**ptrA – Protease 3, Escherichia coli [P05458]**

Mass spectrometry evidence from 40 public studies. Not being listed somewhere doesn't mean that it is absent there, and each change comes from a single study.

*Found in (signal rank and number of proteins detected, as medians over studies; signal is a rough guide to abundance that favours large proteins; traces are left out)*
cultured cells (Escherichia coli with Escherichia virus T7)	#830 of 2700 (1 study)
cultured cells	#870 of 2000 (34 studies, middle half 590 to 1100)
biofilm	#1100 of 2400 (1 study)
cultured cells (Escherichia coli with Escherichia phage hildybeyeler)	#1600 of 2400 (1 study)
biofilm (Proteus mirabilis with Escherichia coli)	#3000 of 5300 (1 study)
biofilm (Proteus mirabilis with Escherichia coli with Enterococcus faecalis)	#3500 of 5700 (1 study)

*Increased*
90 min outgrowth vs stationary phase (0 min), in Escherichia coli K-12 cells growing in LB: 1.9× (n=2)
sdsR deletion vs wild type, in Escherichia coli K-12 MG1655 cells grown in Gutnick minimal medium and nitrogen-starved for 24 h: 1.3× (n=3)
hfq deletion vs wild type, in Escherichia coli K-12 MG1655 cells grown in Gutnick minimal medium and nitrogen-starved for 24 h: 1.4× (n=3)
nitroxoline-resistant mutant M10 vs wild type, in Escherichia coli ATCC 25922 grown to early stationary phase in Mueller-Hinton broth: 1.6× (n=4)
Resc4 expression vs natural metC expression, in soluble fraction of E. coli delta metC cells grown in minimal medium to stationary phase: 1.7× (n=3)
EPEC-1 infection (2 h) vs uninfected, in human SNU-C5 colorectal cancer cells: 20× (n=2)
EPEC-2 infection (2 h) vs uninfected, in human SNU-C5 colorectal cancer cells: 16× (n=2)
EPEC-1 TirAA infection (2 h) vs uninfected, in human SNU-C5 colorectal cancer cells: 23× (n=2)